Title: NDUFA7 – NADH dehydrogenase [ubiquinone] 1 alpha subcomplex subunit 7 in Bos taurus

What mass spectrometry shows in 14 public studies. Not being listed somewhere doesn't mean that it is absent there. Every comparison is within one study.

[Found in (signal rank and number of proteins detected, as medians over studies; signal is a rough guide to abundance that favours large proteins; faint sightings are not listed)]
sperm: #400 of 1700 (3 studies, 360 to 520)
testis: #1000 of 4400 (1 study)
myoblasts: #1100 of 4800 (1 study)
kidney: #1200 of 5200 (1 study)
longissimus thoracis muscle: #410 of 600 (1 study)
cerebral cortex: #680 of 1200 (1 study)
rumen epithelium: #1300 of 3000 (1 study)
arcuate nucleus: #1700 of 4300 (1 study)
MDBK cells: #1500 of 3100 (1 study)
MDBK cells (Bos taurus with Caprine alphaherpesvirus 1): #1600 of 3100 (1 study)
anterior pituitary: #2000 of 3800 (1 study)

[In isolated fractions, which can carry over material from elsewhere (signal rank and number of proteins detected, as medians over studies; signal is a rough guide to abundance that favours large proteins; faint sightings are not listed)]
heart, mitochondria: #16 of 3500 (1 study)
rod outer segments, membranes: #560 of 2900 (1 study)

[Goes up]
conventional differentiation medium vs undifferentiated myoblasts in myoblast medium [primary bovine myoblast lines derived from skeletal muscle and expanded in culture]: 1.6-fold (n=2)